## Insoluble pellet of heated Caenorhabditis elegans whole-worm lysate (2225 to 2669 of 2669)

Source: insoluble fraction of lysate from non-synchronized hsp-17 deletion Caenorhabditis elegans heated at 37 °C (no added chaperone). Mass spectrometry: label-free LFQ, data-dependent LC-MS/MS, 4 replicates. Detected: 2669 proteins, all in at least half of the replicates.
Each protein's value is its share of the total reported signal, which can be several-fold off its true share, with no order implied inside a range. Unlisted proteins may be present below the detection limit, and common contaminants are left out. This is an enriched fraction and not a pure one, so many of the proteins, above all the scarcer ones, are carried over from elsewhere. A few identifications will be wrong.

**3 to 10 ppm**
Gene name	Name
aagr-2	P-type domain-containing protein
aap-1	Phosphoinositide 3-kinase adapter subunit
acl-2	Putative 1-acyl-sn-glycerol-3-phosphate acyltransferase acl-2
acl-5	PlsC domain-containing protein
acs-22	Fatty Acid CoA Synthetase family
adss-1	Adenylosuccinate synthetase
aex-3	MAP kinase-activating death domain protein
aipr-1	Aryl hydrocarbon receptor Interacting Protein (AIP) Related
akt-2	Serine/threonine-protein kinase akt-2
arrd-14	Arrestin_C domain-containing protein
arx-7	Actin-related protein 2/3 complex subunit 5
asps-1	TUG-UBL1 domain-containing protein
atg-5	Autophagy-related protein 5
B0361.3	Uncharacterized protein B0361.3
B0379.1	Uncharacterized protein
B0464.9	Probable protein phosphatase methylesterase 1
B0495.9	Uncharacterized protein B0495.9
bca-2	Carbonic anhydrase
bgal-1	Beta-galactosidase
bicd-1	Protein bicaudal D homolog
bigr-1	HAD family phosphatase
C01B10.3	Endonuclease/exonuclease/phosphatase family protein
C05C8.7	Mannose-6-phosphate isomerase
C11D2.4	Queuosine salvage protein
C14H10.2	JAKMIP_CC3 domain-containing protein
C17G10.1	uS12 prolyl 3-hydroxylase
C18B2.4	GRAM domain-containing protein
C23G10.2	RutC family protein C23G10.2
C24H12.4	RNA helicase
C26B9.5	Serine protease K12H4.7
C27B7.2	Phospholipid scramblase
C27F2.4	Methyltransferase BUD23
C27H5.2	TDP43_N domain-containing protein
C31H5.6	BAAT/acyl-CoA thioester hydrolase protein
C34C12.8	GrpE protein homolog, mitochondrial
C35B1.5	Thioredoxin domain-containing protein
C37H5.5	Nucleolar complex protein 3 homolog
C39D10.8	DUF4440 domain-containing protein
C43E11.9	60S ribosome subunit biogenesis protein NIP7 homolog
C46G7.2	Uncharacterized protein
C49A9.6	MATH (Meprin-associated Traf homology) domain containing
cap-1	F-actin-capping protein subunit alpha
catp-3	Cation_ATPase_N domain-containing protein
catp-8	Probable manganese-transporting ATPase catp-8
ccg-1	Conserved Cysteine/Glycine domain protein
cchl-1	Probable holocytochrome-c-type synthase
cec-4	Chromo domain-containing protein cec-4
ced-6	Cell death protein 6
CELE_F09E5.11	Transmembrane protein 199
CELE_F10E7.5	Ribosome assembly factor mrt4
CELE_F21C10.10	3-hydroxyacyl-CoA dehydrogenase NAD binding domain-containing protein
CELE_F22G12.4	ANK_REP_REGION domain-containing protein
CELE_F30F8.9	LETM1 domain-containing protein
CELE_F33H2.2	Protein FAM91A1
CELE_F37C12.3	Acyl carrier protein
CELE_F39H2.3	GCV_T domain-containing protein
CELE_F40A3.2	EGF-like domain-containing protein
CELE_F40F8.11	DUF1768 domain-containing protein
CELE_F42A10.5	Protein CDV3 homolog
CELE_F42F12.4	1,2-dihydroxy-3-keto-5-methylthiopentene dioxygenase
CELE_F48C1.6	OCIA domain-containing protein
CELE_F48E8.3	FAD_binding_2 domain-containing protein
CELE_F52E4.5	Fucose-specific lectin
CELE_F54A3.2	TOG domain-containing protein
CELE_F54D5.12	FAD-binding PCMH-type domain-containing protein
CELE_F55F10.1	Midasin
CELE_F55F8.2	RNA helicase
CELE_H05C05.1	RRM domain-containing protein
CELE_K02B12.7	Arf-GAP domain-containing protein
CELE_K06A9.1	VWFA domain-containing protein
CELE_K07A12.4	Tr-type G domain-containing protein
CELE_K08D12.3	CCHC-type domain-containing protein
CELE_K11D9.3	MFS domain-containing protein
CELE_M04C9.3	Pyroglutamyl-peptidase 1
CELE_R04B5.5	PKS_ER domain-containing protein
CELE_R06C1.4	RRM domain-containing protein
CELE_R07E3.1	Papain family cysteine protease
CELE_R08E3.1	EGF-like domain-containing protein
CELE_T04C9.1	Rho GTPase-activating protein 26
CELE_T10B5.3	Utp12 domain-containing protein
CELE_T12D8.5	Secreted protein
CELE_T12G3.2	Protein kinase domain-containing protein
CELE_W09B6.4	Elongator complex protein 5
CELE_W09C5.1	Ribosome biogenesis protein NSA2 homolog
CELE_Y106G6H.14	Osteoclast-stimulating factor 1
CELE_Y25C1A.13	Delta(3,5)-Delta(2,4)-dienoyl-CoA isomerase, mitochondrial
CELE_Y32F6B.1	Solute carrier organic anion transporter family member
CELE_Y34B4A.4	Ras-GEF domain-containing protein
CELE_Y34D9A.7	PSP domain-containing protein
CELE_Y41D4A.5	Tyrosine-protein phosphatase
CELE_Y41D4A.6	Glutamyl-tRNA(Gln) amidotransferase subunit A, mitochondrial
CELE_Y43F8A.2	Lipoprotein
CELE_Y44A6D.2	Antitoxin
CELE_Y45G5AM.3	FBA_2 domain-containing protein
CELE_Y48G10A.3	Protein NDRG3
CELE_Y49A10A.2	Uncharacterized protein
CELE_Y53C12B.1	WD_REPEATS_REGION domain-containing protein
CELE_Y54H5A.1	WD_REPEATS_REGION domain-containing protein
CELE_Y57A10A.27	Armadillo repeat-containing protein 4
CELE_Y69A2AR.1	Brix domain-containing protein
CELE_Y69A2AR.16	Exportin-4
CELE_Y69H2.7	ATP-dependent DNA helicase
CELE_Y82E9BR.16	MFS domain-containing protein
CELE_Y82E9BR.18	Nuclear export mediator factor NEMF
CELE_Y92H12A.5	DUF2428 domain-containing protein
CELE_Y94H6A.5	ATP-dependent RNA helicase
CELE_Y97E10AR.6	BSD domain-containing protein
CELE_ZC477.3	Coiled-coil domain-containing protein 51
CELE_ZK105.1	DUF19 domain-containing protein
CELE_ZK1307.8	Glucosidase 2 subunit beta
CELE_ZK185.3	Glycine N-acyltransferase-like protein
CELE_ZK287.1	CRC domain-containing protein
CELE_ZK546.2	Disease resistance R13L4/SHOC-2-like LRR domain-containing protein
CELE_ZK856.7	Secreted protein
cgr-1	CRAL/TRIO and GOLD domain suppressor of activated Ras
cha-1	Choline O-acetyltransferase
chd-3	Chromodomain-helicase-DNA-binding protein 3 homolog
chmp-7	Charged Multivesicular Body Protein homolog
cid-1	4Fe-4S ferredoxin-type domain-containing protein
cids-2	CID domain-containing protein
ckb-2	Choline kinase B2
cku-70	ATP-dependent DNA helicase 2 subunit 1
cku-80	ATP-dependent DNA helicase II subunit 2
cnt-1	Arf-GAP with ANK repeat and PH domain-containing protein cnt-1
cpg-2	Chondroitin proteoglycan-2
cpn-1	CPN-1
cpna-5	Copine family protein 5
cpsf-1	Probable cleavage and polyadenylation specificity factor subunit 1
cpsf-2	Probable cleavage and polyadenylation specificity factor subunit 2
cpsf-3	Cleavage and Polyadenylation Specificity Factor
crml-1	Carm_PH domain-containing protein
crn-3	Exosome complex component 10 homolog
cth-2	Putative cystathionine gamma-lyase 2
cul-4	Cullin-4
cup-14	RUN domain-containing protein
cyld-1	USP domain-containing protein
daf-41	Co-chaperone protein daf-41
dbr-1	Lariat debranching enzyme
dct-16	DAF-16/FOXO Controlled, germline Tumor affecting
ddb-1	DNA damage-binding protein 1
dhcr-24	Delta(24)-sterol reductase homolog dhcr-24
dhs-20	DeHydrogenases, Short chain
dig-1	Mesocentin
dip-2	DMAP-interaction domain-containing protein
disl-2	DIS3-like exonuclease 2
dnc-4	DyNactin Complex component
dod-18	Downstream Of DAF-16 (Regulated by DAF-16)
dpf-5	Peptidase_S9 domain-containing protein
drr-2	RRM domain-containing protein
dur-1	Dauer Up-Regulated
dve-1	Homeobox protein dve-1
eak-7	TLDc domain-containing protein
ears-2	Glutamyl-tRNA synthetase
egal-1	Egalitarian protein homolog
egl-10	Regulator of G-protein signaling egl-10
elb-1	ELongin B
elpc-1	Elongator complex protein 1
elpc-3	Elongator complex protein 3
emb-9	Collagen alpha-1(IV) chain
emr-1	Emerin homolog 1
endu-1	Endoribonuclease endu-1
epi-1	Laminin-like protein epi-1
eps-8	Epidermal growth factor receptor pathway substrate 8 splice variant B
ept-1	EthanolaminePhosphoTransferase 1 homolog
etr-1	ELAV-type RNA binding protein variant C
exc-5	Putative GDP-GTP exchange factor
exoc-8	Exo84_C domain-containing protein
exos-3	Ribosomal RNA-processing protein 40
exos-9	Exosome complex component RRP45
F09B12.3	Putative phospholipase B-like 2
F22B5.10	Calcium load-activated calcium channel homolog
F37A4.1	Uncharacterized protein F37A4.1
F37H8.5	GILT-like protein F37H8.5
F42H10.3	LIM and SH3 domain protein F42H10.3
F44B9.2	Uncharacterized protein F44B9.2
F54D1.6	Uncharacterized protein F54D1.6
faah-4	Monoglyceride lipase faah-4
far-1	Fatty-acid and retinol-binding protein 1
far-2	Fatty-acid and retinol-binding protein 2
fard-1	Fatty acyl-CoA reductase
fipr-21	FIP (Fungus-Induced Protein) Related
fis-2	FIS1-related protein fis-2
fmo-1	Dimethylaniline monooxygenase
folt-2	Folate-like transporter 2
frm-5.1	FERM domain (Protein4.1-ezrin-radixin-moesin) family
ftn-1	Ferritin
ftn-2	Ferritin
fubl-1	K Homology domain-containing protein
fubl-2	K Homology domain-containing protein
gbh-2	Epsilon-trimethyllysine 2-oxoglutarate dioxygenase
gei-4	GEX Interacting protein
gfi-2	ANK_REP_REGION domain-containing protein
gip-2	Gamma-tubulin interacting protein 2
glh-4	ATP-dependent RNA helicase glh-4
glod-4	Glyoxalase 1
glrx-5	Glutaredoxin
gop-2	GPN-loop GTPase 1
grk-2	G protein-coupled receptor kinase 2
gst-41	Glutathione S-Transferase
gyf-1	GYF domain-containing protein gyf-1
hacd-1	Hydroxy-Acyl-CoA Dehydrogenase
hid-1	High temperature-Induced Dauer formation
hil-1	Histone H1.X
homt-1	Alpha N-terminal protein methyltransferase 1
hsp-16.41	Heat shock protein Hsp-16.41
hum-4	Heavy chain, Unconventional Myosin
icd-1	Transcription factor BTF3 homolog
ifet-1	Translational repressor ifet-1
ikb-1	ANK_REP_REGION domain-containing protein
itsn-1	ITSN (Intersectin) family
K02D10.1	Putative NipSnap protein K02D10.1
K12H4.3	Ribosome biogenesis protein BRX1 homolog
ketn-1	Kettin homolog
klp-7	Kinesin-like protein
lact-9	Beta-lactamase domain-containing protein
ldb-1	LIM domain-binding protein 1
lec-6	Galectin
lec-9	Galectin
lgg-3	Ubiquitin-like protein atg-12
lgl-1	LGL-1
lid-1	Abhydrolase domain-containing protein lid-1
lin-13	Zinc finger protein lin-13
lin-23	F-box/WD repeat-containing protein lin-23
lin-35	Retinoblastoma-like protein homolog lin-35
lrp-1	Low-density lipoprotein receptor-related protein
lsm-6	Sm domain-containing protein
lsm-7	Sm domain-containing protein
lst-4	Sorting nexin lst-4
mai-2	ATPase inhibitor mai-2, mitochondrial
math-20	MATH (Meprin-associated Traf homology) domain containing
math-38	MATH (Meprin-associated Traf homology) domain containing
mca-1	Plasma membrane calcium-transporting ATPase mca-1
mdt-22	Mediator of RNA polymerase II transcription subunit 22
mei-1	Meiotic spindle formation protein mei-1
metl-1	tRNA (guanine-N(7)-)-methyltransferase
mig-14	Protein wntless homolog
mlc-4	Myosin regulatory light chain
mob-3	Mps One Binder (Mats/MOB1) homolog
moc-3	Adenylyltransferase and sulfurtransferase MOCS3
mon-2	Monensin-resistant homolog 2
mop-25.1	MO25 (MOuse embryo scaffolding Protein) homolog
mrp-3	Uncharacterized protein
mrpl-13	Mitochondrial Ribosomal Protein, Large
mrpl-37	Mitochondrial Ribosomal Protein, Large
mrpl-39	Mitochondrial Ribosomal Protein, Large
mrps-10	Small ribosomal subunit protein uS10m
mrps-33	Mitochondrial Ribosomal Protein, Small
mtss-1	Single-stranded DNA-binding protein, mitochondrial
mxt-1	Eukaryotic translation initiation factor 4E-binding protein Mextli homolog
nas-11	Zinc metalloproteinase nas-11
nasp-2	SHNi-TPR domain-containing protein
ncam-1	NCAM (Neural cell adhesion molecule) homolog
ncap-1	DUF1681 domain-containing protein
ncs-2	Neuronal calcium sensor 2
ncx-1	Na/Ca eXchangers
nduv-2	Probable NADH dehydrogenase [ubiquinone] flavoprotein 2, mitochondrial
ndx-9	NAD-capped RNA hydrolase ndx-9
npa-1	Nematode Polyprotein Allergen related
npp-16	Nuclear pore complex protein npp-16
nrde-3	Nuclear RNAi defective-3 protein
nud-1	CS domain-containing protein
oga-1	O-GlcNAc selective N-Acetyl-beta-D-glucosaminidase (O-GlcNAcase)
pat-2	Integrin alpha pat-2
patr-1	Protein PAT1 homolog 1
paxt-1	Partner of xrn-2 protein 1
phf-10	PHD finger protein 10
pis-1	PIS (Pax-2, IA-1/6, Smad-2 interacting protein) homolog
plc-4	Phosphoinositide phospholipase C
pnk-4	4-phosphopantetheine phosphatase
pph-6	Serine/threonine-protein phosphatase 6 catalytic subunit
ppk-2	PIPK domain-containing protein
ppw-2	Piwi-like protein
pqn-87	MATH domain-containing protein
prdx-6	Thioredoxin domain-containing protein
prhg-1	Pleckstrin homology and RHoGef (RhoGEF) domain containing
pro-2	Nucleolar complex protein 2 homolog
ptrn-1	Patronin (microtubule-binding protein) homolog
pyp-1	Inorganic pyrophosphatase 1
rabn-5	FYVE-type domain-containing protein
rga-1	Rho-GAP domain-containing protein
rgs-6	Regulator of G-protein signaling rgs-6
rig-3	Neuronal immunoglobulin domain-containing protein rig-3
rmd-1	Regulator of microtubule dynamics protein 1
row-1	Relative of Woc homolog
rpb-12	RNA Polymerase II (B) subunit
rpc-2	DNA-directed RNA polymerase subunit beta
rsd-3	ENTH domain-containing protein
rsp-7	Probable splicing factor, arginine/serine-rich 7
sao-1	Suppressor of aph-1
scpl-4	Mitochondrial import inner membrane translocase subunit TIM50
sec-10	Exocyst complex component 5
sec-16A.1	Protein transport protein sec-16A.1
set-16	Histone-lysine N-methyltransferase
set-26	Histone-lysine N-methyltransferase set-26
sftb-6	Splicing factor 3B subunit 6-like protein
sid-3	Tyrosine-protein kinase sid-3
sin-3	Paired amphipathic helix protein sin-3
skih-2	SKI (Yeast SuperKIller) Helicase homolog
skr-3	Skp1-related protein
skr-4	Skp1-related protein
smg-9	Nonsense-mediated mRNA decay factor SMG9
sna-2	Small Nuclear RNA (snRNA) Associated protein
snb-2	V-SNARE coiled-coil homology domain-containing protein
snr-1	Small nuclear ribonucleoprotein Sm D3
snr-2	Probable small nuclear ribonucleoprotein-associated protein B
snr-3	Probable small nuclear ribonucleoprotein Sm D1
snr-5	Probable small nuclear ribonucleoprotein F
sor-3	Sop-2-related protein 3
spt-4	Transcription elongation factor SPT4
sta-2	Signal transducer and activator of transcription b
strd-1	STE20-related kinase adapter protein strd-1
sur-5	Acetoacetyl-CoA synthetase
tag-196	Cathepsin F
tat-5	Probable phospholipid-transporting ATPase tat-5
tbb-6	Tubulin beta chain
tbc-13	Rab-GAP TBC domain-containing protein
tbc-3	Rab-GAP TBC domain-containing protein
tgt-1	Queuine tRNA-ribosyltransferase catalytic subunit
tli-1	ToLlIp homolog
trpp-1	Trafficking protein particle complex subunit
ttc-36	Tetratricopeptide repeat protein 36
tth-1	Thymosin beta
ttr-18	TransThyretin-Related family domain
tut-2	Cytoplasmic tRNA 2-thiolation protein 2
ubc-12	NEDD8-conjugating enzyme ubc-12
ubc-20	E2 ubiquitin-conjugating enzyme
ubql-1	Ubiquilin
ubr-1	E3 ubiquitin-protein ligase ubr-1
uev-1	Ubiquitin-conjugating enzyme E2 variant 1
ufm-1	Ubiquitin-fold modifier 1
uggt-1	UDP-Glucose Glycoprotein glucosylTransferase
ugt-18	UDP-glucuronosyltransferase
ule-3	Uterine Lumin Expressed/locailized
unc-25	Glutamic acid decarboxylase
unc-60	Actin-depolymerizing factor 2, isoform c
usp-39	Ubiquitin Specific Protease
vha-4	V-type proton ATPase 21 kDa proteolipid subunit c''
vha-6	V-type proton ATPase 116 kDa subunit a 3
vps-15	Non-specific serine/threonine protein kinase
vps-18	Vacuolar protein sorting-associated protein 18 homolog
vps-39	Vacuolar protein sorting-associated protein 39 homolog
wago-4	Argonaute protein wago-4
Y54E10A.11	E3 ubiquitin-protein ligase listerin
zig-12	Ig-like domain-containing protein
ZK512.4	Signal recognition particle 9 kDa protein
ZK795.3	Brix domain-containing protein ZK795.3
ztf-7	Zinc finger protein ztf-7
zwl-1	Protein zwilch homolog
zyx-1	Zyxin

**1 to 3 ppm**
Gene name	Description
aakg-2	AMP-Activated protein Kinase Gamma subunit
acbp-1	Acyl-CoA-binding protein homolog 1
acl-9	PlsC domain-containing protein
afmd-1	Abhydrolase_3 domain-containing protein
B0205.13	NADH dehydrogenase [ubiquinone] 1 alpha subcomplex subunit 1
B0228.7	S-methyl-5'-thioadenosine phosphorylase
bca-1	Beta carbonic anhydrase 1
C01G10.7	HpcH_HpaI domain-containing protein
C07D8.6	Aldo_ket_red domain-containing protein
C14B9.2	Probable protein disulfide-isomerase A4
C17C3.1	Palmitoyl-CoA hydrolase
C18H7.1	VWFA domain-containing protein
C29F7.1	CHK domain-containing protein
C35D10.5	Ubiquinol-cytochrome c chaperone domain-containing protein
C37H5.13	Acyl-coenzyme A thioesterase 8
CELE_D2092.4	Thioredoxin domain-containing protein
CELE_E01A2.1	GCS light chain
CELE_F09E5.7	PI31_Prot_N domain-containing protein
CELE_F10G7.10	E3 ubiquitin-protein ligase
CELE_F55H12.4	DB domain-containing protein
CELE_H20J04.4	RNA helicase
CELE_R01H10.7	Inositol polyphosphate-4-phosphatase
CELE_T03F1.11	EF-hand domain-containing protein
CELE_T22C1.6	Transport and Golgi organization protein 1 homolog
CELE_W04B5.5	Non-specific serine/threonine protein kinase
CELE_Y22D7AL.10	10 kDa heat shock protein, mitochondrial
CELE_Y32F6A.5	Retinoid-inducible serine carboxypeptidase
CELE_Y54E2A.4	SEC63 domain-containing protein
CELE_Y55F3BR.6	SHSP domain-containing protein
CELE_Y69E1A.2	Nematode Specific Peptide family
CELE_Y92H12A.2	E3 ubiquitin-protein ligase
cht-3	Chitinase-like protein C25A8.4
ckb-1	Choline kinase B1
cle-1	CLE-1C protein
clec-61	C-type LECtin
clp-4	Calpain clp-4
cogc-2	Conserved oligomeric Golgi complex subunit 2
cpn-4	Calponin-homology (CH) domain-containing protein
cri-3	Conserved regulator of innate immunity protein 3
dct-18	DAF-16/FOXO Controlled, germline Tumor affecting
efa-6	Exchange factor for Arf-6
eol-1	Decapping nuclease
erp-44.2	Endoplasmic reticulum resident protein 44.2
F10E9.4	Uncharacterized protein F10E9.4
F54C8.7	Uncharacterized protein F54C8.7
far-3	Fatty Acid/Retinol binding protein
fln-2	FiLamiN (Actin binding protein) homolog
gbf-1	Golgi-specific brefeldin A-resistance guanine nucleotide exchange factor 1 homolog
gcy-28	Receptor-type guanylate cyclase gcy-28
gex-2	Cytoplasmic FMR1-interacting protein homolog
gldi-3	Germ layers disorganized gldi-3
glrx-21	Glutaredoxin domain-containing protein
grk-1	G protein-coupled receptor kinase 1
gyg-1	Glycogenin-1
hint-1	Histidine triad nucleotide-binding protein 1
hmg-1.2	High mobility group protein 1.2
ifc-2	Intermediate filament protein ifc-2
ife-1	Eukaryotic translation initiation factor 4E-1
lap-2	Putative aminopeptidase W07G4.4
lbp-2	Fatty acid-binding protein homolog 2
lcmt-1	Leucine carboxyl methyltransferase 1
lev-11	Tropomyosin isoforms a/b/d/f
lin-38	C2H2-type domain-containing protein
lsm-4	Probable U6 snRNA-associated Sm-like protein LSm4
mdt-30	Glutamine/asparagine-rich protein mdt-30
mig-6	Papilin
mtpn-1	ANK_REP_REGION domain-containing protein
mua-6	Intermediate filament protein ifa-2
nlt-1	Non-specific lipid-transfer protein-like 1
npl-4.2	Nuclear protein localization protein 4 homolog 2
phip-1	Protein HIstidine Phosphatase
prg-1	Piwi-like protein
pud-2.1	Protein Up-regulated in Daf-2(Gf)
pud-3	5C820
rae-1	mRNA export factor rae-1
rbg-1	Rab3 GTPase-activating protein catalytic subunit
rhi-1	Probable rho GDP-dissociation inhibitor
rpb-3	RPOLD domain-containing protein
rsp-3	Probable splicing factor, arginine/serine-rich 3
skpo-1	Peroxidase skpo-1
spas-1	Spastin homolog
T28D9.1	Uncharacterized protein T28D9.1
teg-1	Tumorous Enhancer of Glp-1(Gf)
ttr-17	TransThyretin-Related family domain
ubxn-1	UBX domain-containing protein 1
vit-3	Vitellogenin-3
vps-34	Phosphatidylinositol 3-kinase catalytic subunit type 3
ZK632.9	Uncharacterized protein ZK632.9

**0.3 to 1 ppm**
Gene	Description
aagr-3	DUF5110 domain-containing protein
C39D10.7	Chitin-binding type-2 domain-containing protein
cec-1	Chromo domain-containing protein cec-1
CELE_E04F6.9	Periplasmic protein
F08B12.4	Uncharacterized protein F08B12.4
ifb-1	Intermediate filament protein ifb-1
sod-3	Superoxide dismutase [Mn] 2, mitochondrial
tag-225	Putative metalloproteinase inhibitor tag-225